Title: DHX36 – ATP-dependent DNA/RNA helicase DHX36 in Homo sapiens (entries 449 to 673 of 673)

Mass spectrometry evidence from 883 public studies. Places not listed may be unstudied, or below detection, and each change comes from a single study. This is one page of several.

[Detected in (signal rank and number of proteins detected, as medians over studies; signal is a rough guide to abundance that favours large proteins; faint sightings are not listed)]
• CD4+CCR6+ T cells  #2600 of 5000 (1 study)
• HFF-1 cells  #2700 of 5400 (3 studies, 2300 to 3500)
• HepG2 cells  #3100 of 6700 (17 studies, middle half 2400 to 3400)
• HSB-2 cells  #2100 of 3300 (1 study)
• nasal epithelium ALI culture (Homo sapiens with Severe acute respiratory syndrome coronavirus 2)  #2400 of 4300 (1 study)
• valve interstitial cells  #3300 of 7600 (1 study)
• AC16 cells (Homo sapiens with Severe acute respiratory syndrome coronavirus 2)  #2500 of 4400 (1 study)
• brain organoids (Homo sapiens with Oropouche virus)  #2700 of 5200 (1 study)
• coronary artery smooth muscle cells  #2300 of 3800 (1 study)
• white matter  #3100 of 6900 (1 study)
• brain  #2800 of 5700 (2 studies, 2700 to 3000)
• SK-MEL-239 cells  #2600 of 4700 (1 study)
• ERα-CALUX cells  #2600 of 4700 (1 study)
• Huh7 cells (Homo sapiens with SARS coronavirus)  #3000 of 6500 (1 study)
• diffuse intrinsic pontine glioma cells  #2200 of 3300 (1 study)
• stem cell-derived cardiomyocyte aggregates  #2400 of 4000 (1 study)
• AML blasts  #2900 of 5800 (2 studies, 2700 to 3100)
• nasal epithelium ALI culture  #2500 of 4300 (1 study)
• low-grade serous ovarian carcinoma cell lines  #2800 of 5500 (1 study)
• skin tumor  #3100 of 6500 (1 study)
• left ventricle  #3100 of 6700 (2 studies, 3000 to 3300)
• monocyte-derived macrophages  #2900 of 5800 (2 studies, 2600 to 3200)
• LGG275 astrocytoma cells  #2800 of 5300 (1 study)
• enteroids  #3100 of 6300 (1 study)
• MV4-11 cells  #3100 of 6300 (6 studies, 1700 to 3900)
• SQ20B cells  #2200 of 3200 (1 study)
• UPMD2 cells  #2200 of 3200 (1 study)
• brain endothelial cells  #3600 of 8500 (1 study)
• THP-1 macrophages  #2900 of 5500 (5 studies, 1300 to 3500)
• LOUCY cells  #2400 of 3600 (1 study)
• OMM2.3 cells  #2200 of 3300 (1 study)
• Capan-2 cells  #2700 of 4900 (1 study)
• imBMEP-A cells  #2300 of 3500 (1 study)
• NCI-H1650 cells  #2300 of 3300 (1 study)
• choroid plexus organoids  #3100 of 6300 (1 study)
• cardiac fibroblasts  #2500 of 3900 (1 study)
• prefrontal cortex  #3600 of 8500 (1 study)
• UPMM3 cells  #2200 of 3200 (1 study)
• leukemic stem/progenitor cells  #3500 of 7800 (1 study)
• SiHa cells (Homo sapiens with Human papillomavirus type 16)  #2500 of 3900 (1 study)
• HCC1937 cells  #2500 of 4100 (1 study)
• skin fibroblasts  #2700 of 4500 (3 studies, 1700 to 3300)
• hippocampal graft (Homo sapiens with Mus musculus)  #3500 of 7600 (1 study)
• monocyte-derived mature dendritic cells  #2500 of 3900 (1 study)
• pancreatic tumor  #3700 of 8200 (2 studies, 3100 to 4300)
• aortic endothelial cells  #3800 of 8600 (1 study)
• breast  #3300 of 6600 (2 studies, 2300 to 4300)
• NCI-H2030 cells  #3100 of 5600 (2 studies, 2500 to 3600)
• sperm  #3400 of 6800 (2 studies, 1600 to 5100)
• high-grade glioma  #2800 of 4600 (1 study)
• hippocampus  #2900 of 5000 (2 studies, 2500 to 3300)
• HepAD38 cells  #2700 of 4400 (1 study)
• endometrium  #2600 of 4000 (1 study)
• LX-2 cells  #3500 of 7300 (2 studies, 3000 to 4000)
• KM12L4a cells  #3100 of 5600 (1 study)
• QH cells  #2500 of 3500 (1 study)
• lung adenocarcinoma cells  #3500 of 7100 (2 studies, 1300 to 5700)
• kidney cortex  #3300 of 6200 (1 study)
• intestinal epithelial cell monolayers  #3100 of 5500 (1 study)
• tumor  #3300 of 6200 (1 study)
• THP-1 cells (Homo sapiens with Semliki Forest virus)  #2900 of 4900 (1 study)
• acute myeloid leukemia cells  #2700 of 4300 (1 study)
• exocrine pancreas parenchyma  #3200 of 5900 (1 study)
• hepatocytes  #3000 of 5100 (1 study)
• lung endothelial cells  #3900 of 8500 (1 study)
• kidney endothelial cells  #4000 of 8500 (1 study)
• limbal epithelial stem cells  #2800 of 4100 (1 study)
• ovarian tumor  #3700 of 7300 (3 studies, 2400 to 5200)
• patient-derived glioblastoma cells  #2800 of 4100 (1 study)
• ES-2 cells  #3000 of 4800 (1 study)
• metastatic pancreatic ductal adenocarcinoma tumor  #3600 of 7000 (1 study)
• kidney  #3500 of 6400 (1 study)
• liver spheroids  #3400 of 5900 (1 study)
• myocardium  #3400 of 6000 (1 study)
• AGS cells  #3200 of 5300 (3 studies, 2300 to 3300)
• proximal tubular epithelial cells  #3600 of 6400 (1 study)
• HSMM-C3 cells  #2900 of 4100 (1 study)
• pancreatic stroma  #3300 of 5300 (1 study)
• SK-N-SH cells (Homo sapiens with Severe acute respiratory syndrome coronavirus 2)  #3100 of 4600 (1 study)
• skull bone marrow  #3000 of 4300 (1 study)
• blood neutrophils  #3200 of 5000 (1 study)
• colorectal tumor  #4100 of 8000 (2 studies, 2400 to 5800)
• microglia  #3900 of 7200 (1 study)
• RCC4 cells  #3700 of 6300 (1 study)
• liver endothelial cells  #4200 of 8400 (1 study)
• dentate gyrus  #3200 of 4900 (1 study)
• cardiac endothelial cells  #4300 of 8400 (1 study)
• OPM-2 cells  #4200 of 8100 (1 study)
• articular chondrocytes  #4000 of 7200 (1 study)
• LS174T cells  #3700 of 6000 (1 study)
• soleus muscle  #3600 of 5800 (1 study)
• iPSC-derived cardioids  #3200 of 4600 (1 study)
• adrenal gland  #3900 of 6900 (2 studies, 3700 to 4200)
• blood outgrowth endothelial cells  #4300 of 8300 (1 study)
• induced hepatocytes  #3600 of 5900 (1 study)
• luminal progenitor cells  #3700 of 5800 (1 study)
• jejunal enteroids  #4000 of 6700 (1 study)
• skeletal muscle  #3500 of 5100 (1 study)
• KM12 cells  #4100 of 6700 (1 study)
• intestinal organoid monolayers (Homo sapiens with microbial community)  #4000 of 6300 (1 study)
• kidney tubulointerstitium  #4100 of 6800 (1 study)
• mammary xenograft tumor (Homo sapiens with Mus musculus)  #4500 of 8100 (1 study)
• KM12SM cells  #4200 of 6700 (1 study)
• VL-17A cells  #4000 of 6100 (1 study)
• KM12C cells  #4300 of 6800 (1 study)
• jejunal enterocytes  #4100 of 6200 (1 study)
• LP-1 cells  #4800 of 8100 (1 study)
• prostate cancer organoids  #4500 of 7100 (1 study)
• cultured adipocytes  #4200 of 6000 (1 study)
• liver metastasis  #4500 of 7000 (1 study)
• IMR-90 cells  #4800 of 7500 (1 study)

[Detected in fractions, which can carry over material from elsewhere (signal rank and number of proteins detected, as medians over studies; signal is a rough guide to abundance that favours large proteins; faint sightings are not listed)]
• RPE1 cells, chromatin  #540 of 4600 (1 study)
• HEK293F cells, sucrose cushion pellet  #370 of 2000 (1 study)
• fibroblasts, organelles (Homo sapiens with Murine respirovirus)  #750 of 6700 (1 study)
• fibroblasts, organelles  #750 of 6700 (1 study)
• Huh7 cells, nucleus  #810 of 4200 (1 study)
• K562 cells, NP-40-soluble fraction  #1000 of 5400 (1 study)
• fibroblasts, nucleus (Homo sapiens with Murine respirovirus)  #1100 of 6600 (1 study)
• Huh7 cells, cytoplasm  #1100 of 5700 (1 study)
• fibroblasts, nucleus  #1200 of 6600 (1 study)
• KE-37 cells, centrosomes  #820 of 3000 (1 study)
• PC-3 cells, membranes  #1000 of 4600 (1 study)
• naive pluripotent stem cells, chromatin  #1300 of 5600 (1 study)
• HEK293 cells, chromatin  #1200 of 4500 (1 study)
• metastatic melanoma tissue, extracellular vesicles  #1400 of 6000 (1 study)
• HEK293F cells, nucleus  #1500 of 5100 (1 study)
• HEK293T cells, microsomes  #1700 of 6400 (1 study)

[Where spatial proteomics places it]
• nucleus  U2OS cells, NCI-H1975 cells, NCI-H2009 cells, Flp-In 293 cells, THP-1 cells
• high-density nucleosol, including ribosome  HCC827 cells, MCF7 cells, NCI-H322 cells, U251 cells

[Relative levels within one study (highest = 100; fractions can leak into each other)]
• induced pluripotent stem cells 100, embryoid bodies 76, foreskin fibroblasts 54
• induced pluripotent stem cells 100, HT-29 cells 68, RKO cells 53
• HL-60 cells 100, MM1 cells 86, SET-2 cells 80, HEL92.1.7 cells 78, down to ME-1 cells 44
• KYSE-270 cells 100, SU.86.86 cells 47, COR-L24 cells 44, TT cells 21
• induced pluripotent stem cells 100, iPSC-derived endothelial cells 44, HUVEC 42
• HEK293T cells 100, RPE1 cells 62, U2OS cells 56, HCT116 cells 44
• HPAC cells 100, MIA PaCa-2 cells 89, PANC-1 cells 77, Panc 10.05 cells 69, down to AsPC-1 cells 34

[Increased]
• 22Rv1 prostate cancer cells vs benign RWPE-1 cells, both in MEM — human 22Rv1 prostate cancer cells vs human RWPE-1 benign prostate epithelial cells — 1.7× (n=3)
• EBV infection (2 days) vs uninfected — primary B cells isolated from human peripheral blood and cultured — 1.3× (n=3)
• BT-549 triple-negative breast cancer cells vs non-tumorigenic MCF-10A cells — human BT-549 breast cancer cells vs human MCF-10A breast epithelial cells — 1.9× (n=9)
• iPSC 201B7 vs parental dermal fibroblasts — human induced pluripotent stem cells 201B7 vs human dermal fibroblasts HDF1388 in culture — 2.3× (n=3)
• hepatocellular carcinoma tumor vs adjacent non-tumor tissue — liver tissue from patients with hepatocellular carcinoma — 2.6× (n=124)
• lung tumor vs normal tumor-adjacent tissue — lung tissue of non-small cell lung cancer patients — 1.5× (n=25)
• large cell neuroendocrine carcinoma vs adenocarcinoma — early-stage non-small cell lung cancer tumours — 1.3× (n=10)
• Zika virus Pf13 (48 h) vs mock-infected — human primary myoblasts from quadriceps muscle — quantified only in Pf13 48 h (n=3)
• 48 h after enzymatic dissociation vs undissociated monolayer — human induced pluripotent stem cell-derived retinal pigment epithelium monolayers — 1.3× (n=3)

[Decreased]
• 24 h after induction vs uninduced, both DMSO vehicle — chromatin fraction of human BLaER1 cells — 1.8× (n=3)
• day 25 vs day 0 of differentiation — human cerebral organoids derived from stem cells — 1.4× (n=4)
• day 43 vs day 0 of differentiation — human cerebral organoids derived from stem cells — 1.3× (n=4)
• day 70 vs day 0 of differentiation — human cerebral organoids derived from stem cells — 1.4× (n=4)
• day 120 vs day 0 of differentiation — human cerebral organoids derived from stem cells — 1.5× (n=4)
• cortical organoids (IDMA medium) vs undifferentiated iPSCs — 10-week cortical organoids differentiated from human induced pluripotent stem cells vs human induced pluripotent stem cells (UCLiOO017-A-1 line) — 3.9× (n=3)
• cortical organoids (BrainPhys medium) vs undifferentiated iPSCs — 10-week cortical organoids differentiated from human induced pluripotent stem cells vs human induced pluripotent stem cells (UCLiOO017-A-1 line) — 4.8× (n=3)
• 120 days of differentiation vs undifferentiated stem cells — human neocortex-derived neuroepithelial stem cell cultures — 1.6× (n=2)
• 3D bioreactor vs 2D plate culture, exomeres — conditioned medium of human DiFi colorectal cancer cells — quantified only in Exomere 2D (n=3)
• embryoid bodies vs iPSCs — embryoid bodies differentiated from human hi12 iPSCs vs human hi12 induced pluripotent stem cells — 1.3× (n=3)
• neoplastic parenchyma vs histologically healthy acinar parenchyma — microdissected parenchymal regions of pancreas from pancreatic ductal adenocarcinoma patients — 3.8× (n=9)
• chronic heat stress 39 °C for 1 day vs 37 °C, wild type — human HEK293T cells — 1.6× (n=3)
• chronic heat stress 39 °C for 4 days vs 37 °C, wild type — human HEK293T cells — 1.7× (n=3)
• chronic heat stress 39 °C for 4 days vs 37 °C, Hsp90α knockout — human HEK293T cells — 2× (n=3)
• chronic heat stress 39 °C for 4 days vs 37 °C, Hsp90β knockout — human HEK293T cells — 1.8× (n=3)
• cysteine-free medium vs complete medium (24 h) — human HEK293T cells — 1.7× (n=4)
• day 11 vs day 7 of culture — human hematopoietic stem cells cultured ex vivo — 3.4× (n=4)
• day 12 of hepatogenic differentiation vs day 0 undifferentiated — human induced pluripotent stem cells undergoing hepatogenic differentiation — 2.9× (n=4)
• PHD2 and GSTP1 double knockout vs control — human HT29 colorectal cancer cells — 1.6× (n=3)
• ionizing radiation-induced senescence vs proliferating cells — human hTERT RPE-1 retinal pigment epithelial cells — 1.7× (n=4)
• day 7 vs day 0 of differentiation — human imBMEP-A immortalized bone marrow erythroid progenitor cells — 6.5× (n=8)
• induced hepatocytes vs iPSCs, both control — induced hepatocytes differentiated from human iPSCs in culture vs human induced pluripotent stem cells — 2.8× (n=5)
• day 4 vs day 0 of neuronal differentiation — H9 human embryonic stem cells differentiating into induced neurons by NGN2 induction — 1.4× (n=2)
• day 6 vs day 0 of neuronal differentiation — H9 human embryonic stem cells differentiating into induced neurons by NGN2 induction — 1.7× (n=2)
• day 8 vs day 0 of neuronal differentiation — H9 human embryonic stem cells differentiating into induced neurons by NGN2 induction — 1.7× (n=2)
• day 10 vs day 0 of neuronal differentiation — H9 human embryonic stem cells differentiating into induced neurons by NGN2 induction — 1.5× (n=2)
• day 12 vs day 0 of neuronal differentiation — H9 human embryonic stem cells differentiating into induced neurons by NGN2 induction — 1.8× (n=2)
• 9 days of differentiation vs undifferentiated iPSCs — human iPSC-derived NGN2-induced glial-free excitatory neurons (igNeurons) differentiated from iPSCs — 1.9× (n=3)
• day 40 neurons vs undifferentiated iPSCs — human iPSC-derived NGN2-induced glial-free excitatory neurons (igNeurons) differentiated from iPSCs — 4.5× (n=3)
• day 14 of neuronal induction vs undifferentiated iPSCs — human iPSC-derived cells carrying doxycycline-inducible NGN2, cultured feeder-free — 1.5× (n=3)
• day 60 vs day 5 of maturation, cTnC D65A mutant — human iPSC-derived cardiomyocytes — 2.4× (n=3)
• iPSC-derived endothelial cells (day 21) vs undifferentiated iPSCs — human iPSC-derived endothelial cells vs human induced pluripotent stem cells — 2.2× (n=3)
• day 17 of differentiation vs day 0 — human induced pluripotent stem cells differentiated into keratinocytes in culture — 2.4× (n=5)
• day 28 of neuronal differentiation vs undifferentiated iPSCs — human KOLF2.1J iPSCs differentiated into neurons in culture — 1.6× (n=5)
• day 7 of differentiation vs day 0 iPSCs — human Ff-I01 iPSCs differentiated into hepatocyte-like cells in 2D culture — 1.7× (n=3)
• day 9 of differentiation vs day 0 iPSCs — human Ff-I01 iPSCs differentiated into hepatocyte-like cells in 2D culture — 1.8× (n=3)
• day 11 of differentiation vs day 0 iPSCs — human Ff-I01 iPSCs differentiated into hepatocyte-like cells in 2D culture — 2× (n=3)
• day 13 of differentiation vs day 0 iPSCs — human Ff-I01 iPSCs differentiated into hepatocyte-like cells in 2D culture — 2.7× (n=3); this study has 2 more such comparisons
• PMA vs untreated, in SNORD127-inactivated cells — human K562 cells with SNORD127 gene inactivated — 1.9× (n=3)
• ATP6V1E1 knockdown vs non-targeting control — lysosomes isolated by Lyso-IP from human K562 CRISPRi cells (total lysosomal extract) — 1.6× (n=3)
• differentiation day 3 (72 h) vs proliferating myoblasts (day -1) — immortalized human KM155C25 skeletal muscle satellite cells — 1.4× (n=3)
• differentiation day 4 (96 h) vs proliferating myoblasts (day -1) — immortalized human KM155C25 skeletal muscle satellite cells — 1.5× (n=3)
• bicalutamide-resistant vs parental — human LNCaP prostate cancer cells grown in 2D culture — 6.3× (n=3)
• apalutamide-resistant vs parental — human LNCaP prostate cancer cells grown in 2D culture — 7.3× (n=3)
• bicalutamide-resistant vs parental — human LNCaP prostate cancer cells grown as 3D organoids in matrix — 5.8× (n=4)
• apalutamide-resistant vs parental — human LNCaP prostate cancer cells grown as 3D organoids in matrix — 10× (n=4)
• 10 nM R1881 vs ethanol vehicle — human LNCaP cells grown in charcoal-stripped serum medium — 1.8× (n=3)
• co-culture with neural progenitor cells vs spheroids alone — human MCF-7 breast cancer cells FACS-sorted from 3D spheroids — 1.4× (n=4)
• palbociclib (7 days) vs DMSO, in serum-containing medium — human MDA-MB-231 breast cancer cells — 1.5× (n=2)
• palbociclib (7 days) vs DMSO, serum-free medium for the last 24 h — human MDA-MB-231 breast cancer cells — 1.3× (n=3)
• palbociclib (7 days) vs DMSO — serum-free culture medium of human MDA-MB-231 breast cancer cells — 1.5× (n=3)
• neural progenitor cells vs pluripotent stem cells — neural progenitor cells differentiated from human induced pluripotent stem cells vs human induced pluripotent stem cells — 2.7× (n=6)
• day 21 neural stem cells vs day 0 iPSCs — 3D neural stem cell spheroids derived from human SBAD2 iPSCs by neural induction vs human SBAD2 induced pluripotent stem cells — 1.6× (n=5)
• long-term zinc treatment vs untreated — human PC-3 prostate cancer cells — 1.5× (n=3)
• day 3 vs day 0 of neuronal induction, 2D culture — human ReNcell neural stem cells differentiated into neurons — 1.5× (n=2)
• day 8 vs day 0 of neuronal induction, 2D culture — human ReNcell neural stem cells differentiated into neurons — 1.5× (n=2)
• day 18 vs day 0 of neuronal induction, 2D culture — human ReNcell neural stem cells differentiated into neurons — 1.4× (n=2)
• differentiated vs undifferentiated, wild type — human SH-SY5Y neuroblastoma cells — 1.6× (n=3)
• oxaliplatin vs untreated, both with scramble siRNA — human SW620 colorectal cancer cells — quantified only in siScramble (n=3)
• 32 °C vs 37 °C in non-silencing control cells — human U-2 OS osteosarcoma cells — 1.6× (n=4)
• aging vs control — human WI-38 fibroblast cells — 1.8×

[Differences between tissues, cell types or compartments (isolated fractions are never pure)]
• nucleus vs cytoplasm in mock-infected cells — Homo sapiens cultured cells — 3.3× higher (n=4)
• supermeres vs extracellular vesicle pellet, 2D culture — conditioned medium of human DiFi colorectal cancer cells — 4.5× lower (n=3)
• embryonic stem cells vs foreskin fibroblasts — Homo sapiens — 2.1× higher (n=3)
• fibroblasts vs iPSCs — Homo sapiens — 1.9× lower (n=3)
• foreskin fibroblasts vs H9 embryonic stem cells — Homo sapiens — 1.4× lower (n=3)
• HCT116 vs HCT15 cells, both with BSA vehicle — Homo sapiens — 1.5× lower (n=6)
• nuclear fraction vs cytoplasmic fraction — Homo sapiens HEK293F cells — 1.7× higher (n=4)
• HLE cells vs PH5CH hepatocytes — Homo sapiens — 1.5× lower (n=3)
• HT-29 cells vs iPSCs — Homo sapiens — 1.5× lower (n=3)
• HUVECs vs iPSCs — Homo sapiens — 2.3× lower (n=3)
• KURAMOCHI vs NIHOVCAR3 cells — Homo sapiens — 2.8× lower (n=6)
• RKO cells vs iPSCs — Homo sapiens — 1.9× lower (n=3)
• extracellular vesicles vs whole cell lysate — Homo sapiens trophectoderm stem cells — 1.7× lower (n=6)

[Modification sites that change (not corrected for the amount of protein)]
• S161 phosphorylation (Q9H2U1): 30 min anti-IgM stimulation vs unstimulated, both with DMSO solvent — human BL-2 Burkitt lymphoma cells — 1.4× higher (n=2)
• S161 phosphorylation (Q9H2U1): EGF 5 nM (10 min) vs unstimulated in TAMR cells — human MCF7 breast cancer cells — 19× higher (n=3)
• S167 phosphorylation (Q9H2U1): 30 min anti-IgM stimulation vs unstimulated, both with DMSO solvent — human BL-2 Burkitt lymphoma cells — 1.4× higher (n=2)
• S17 phosphorylation (Q9H2U1): DYRK1B-SFB overexpression (doxycycline, 36 h) vs DYRK1B control line — human RPE1 epithelial cells — 1.4× lower (n=2)
• S18 phosphorylation (Q9H2U1): okadaic acid vs untreated — human retinal pigment epithelial cells — 2.1× higher (n=3)
• S2 phosphorylation (Q9H2U1): HBSS starvation (1 h) vs fed DMEM — human A549 cells — 2.3× lower (n=6)